## Mus musculus ATP-binding cassette sub-family A member 6 (Abca6) [Q8K441]

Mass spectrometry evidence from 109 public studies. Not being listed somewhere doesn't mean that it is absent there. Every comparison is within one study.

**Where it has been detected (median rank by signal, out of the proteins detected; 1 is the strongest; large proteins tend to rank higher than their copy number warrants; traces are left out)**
• liver — no. 1400 of 4800 (83 studies, middle half 990 to 1700)
• hepatocytes — no. 1700 of 5300 (4 studies, 430 to 2000)
• hepatoma cells — no. 2300 of 8600 (1 study)
• primary hepatocytes — no. 1900 of 4900 (2 studies)
• sciatic nerve — no. 1800 of 3300 (3 studies, 1700 to 1900)
• subcutaneous adipose tissue — no. 3000 of 8700 (1 study)
• Hepa 1-6 cells — no. 2800 of 7800 (1 study)
• dorsal root ganglion — no. 2900 of 7600 (2 studies, 1800 to 3900)
• brown adipose tissue — no. 2700 of 6100 (3 studies, 2400 to 4800)
• visceral adipose tissue — no. 3400 of 8700 (1 study)
• kidney — no. 3500 of 7800 (4 studies, 1300 to 5000)
• cardiomyocytes — no. 3000 of 5500 (1 study)
• quadriceps muscle — no. 2600 of 4000 (1 study)
• cytotoxic T cells — no. 3700 of 6800 (2 studies, 3500 to 3900)
• liver-recruited macrophages — no. 3100 of 4600 (1 study)
• retina — no. 3800 of 6700 (2 studies, 2900 to 4700)
• thoracic aorta — no. 4500 of 7900 (1 study)
• hippocampus — no. 5800 of 8400 (1 study)

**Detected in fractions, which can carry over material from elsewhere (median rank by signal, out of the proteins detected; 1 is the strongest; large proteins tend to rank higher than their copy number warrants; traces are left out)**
• liver, cytoplasm — no. 980 of 6600 (1 study)
• liver, post-nuclear supernatant — no. 930 of 3800 (1 study)
• liver, nuclear extract — no. 1600 of 6500 (1 study)

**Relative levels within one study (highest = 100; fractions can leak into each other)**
• liver 100, kidney 16, brain 16
• liver 100, kidney 17, brain 17
• liver 100

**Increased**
• B cells purified from lymph nodes of adult C57BL/6 mice; anti-IgM + anti-CD40 + IL-4 (40 h) vs naive: quantified only in IgM + CD40 + IL-4 (n=3)
• cultured dorsal root ganglion explants of adult wild-type mice; oxaliplatin (50 uM, 48 h) vs vehicle: 1.5x (n=4)
• cytoplasmic fraction of livers from 3-month-old C57BL/6 mice; p62 S351A knock-in vs p62 wild type, both with hepatocyte Atg7 knockout: 1.9x
• cytoplasmic fraction of livers from 3-month-old C57BL/6 mice; p62 T352A knock-in vs p62 wild type, both with hepatocyte Atg7 knockout: 2.1x
• primary hepatocytes isolated from liver of adult male C57BL/6NTac mice and 2D-cultured vs liver of adult male C57BL/6NTac mice; 24 h 2D culture of primary hepatocytes vs whole liver: 1.7x (n=8)
• right ventricle of mice; Pkp2 conditional knockout vs control: 1.3x (n=5)

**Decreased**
• membrane fraction of bone marrow cells from INR leukemic mice cultured ex vivo; methyl beta-cyclodextrin (24 h) vs vehicle: 1.6x (n=3)
• peptidisc membrane protein library from liver of mice; high-fat diet with ethanol in drinking water vs untreated: 3.2x (n=3)
• liver of Ldlr-deficient mice; high-fat diet vs regular chow diet, 6 months: 1.7x (n=6)
• liver of mice; liver-specific Lonp1 knockout vs wild type: 2.5x (n=3)
• cytoplasmic fraction of livers from 3-month-old C57BL/6 mice; hepatocyte-specific Atg7 knockout vs control: 2.7x
• cytoplasmic fraction of livers from 3-month-old C57BL/6 mice; hepatocyte Atg7 knockout with p62 S351A vs control: 1.8x

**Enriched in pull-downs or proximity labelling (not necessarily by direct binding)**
• benzonase-treated chromatin immunoprecipitates from formaldehyde-crosslinked liver of C57BL/6N mice; BMAL1 pull-down vs IgG control, with benzonase: 2x (n=4)

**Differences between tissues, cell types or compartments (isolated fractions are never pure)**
• Mus musculus nuclear extract; kidney vs liver, ZT7: quantified only in Liver ZT7 (n=3)
• Mus musculus nuclear extract; kidney vs liver, ZT10: quantified only in Liver ZT10 (n=3)
• Mus musculus; liver vs brain: 6.4x higher (n=2)
• Mus musculus; liver vs brain: 6x higher (n=2)
• Mus musculus membranes; lung vs liver: quantified only in Liver untreated (n=3)
• Mus musculus nuclear extract; lung vs liver, ZT7: 6.3x lower (n=3)
• Mus musculus nuclear extract; lung vs liver, ZT10: 5.8x lower (n=3)